## mtnK (Methylthioribose kinase) in Bacillus subtilis

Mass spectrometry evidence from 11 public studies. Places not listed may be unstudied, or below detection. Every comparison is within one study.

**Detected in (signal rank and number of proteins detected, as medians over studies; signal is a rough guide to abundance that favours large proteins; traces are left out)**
• pellicle biofilm	no. 77 of 2500 (1 study)
• cultured cells	no. 250 of 1600 (5 studies, 19 to 530)
• spores	no. 660 of 1800 (1 study)
• spores and germinating cells	no. 950 of 1500 (1 study)

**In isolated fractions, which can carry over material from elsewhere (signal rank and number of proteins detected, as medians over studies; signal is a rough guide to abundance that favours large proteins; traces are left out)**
• cultured cells, cytosol	no. 80 of 930 (2 studies, 49 to 110)
• cultured cells, soluble fraction	no. 260 of 1700 (1 study)

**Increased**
• transition phase vs late exponential phase, ymcA deletion [Bacillus subtilis 168 cells grown in LB]: 4.2x (n=4)

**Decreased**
• 30 min at 54 °C vs before heat shock, ymcA deletion [Bacillus subtilis cultures grown in LB medium at 37 °C]: 3.1x (n=3)
• 60 min at 54 °C vs before heat shock, ymcA deletion [Bacillus subtilis cultures grown in LB medium at 37 °C]: 3.1x (n=3)
• ymcA deletion vs wild type, 60 min after shift to 54 °C [Bacillus subtilis cultures grown in LB medium at 37 °C]: 2.8x (n=3)
• transition phase vs late exponential phase, wild type [Bacillus subtilis 168 cells grown in LB]: 1.8x (n=4)
• ymcA deletion vs wild type, late exponential phase [Bacillus subtilis 168 cells grown in LB]: 12x (n=4)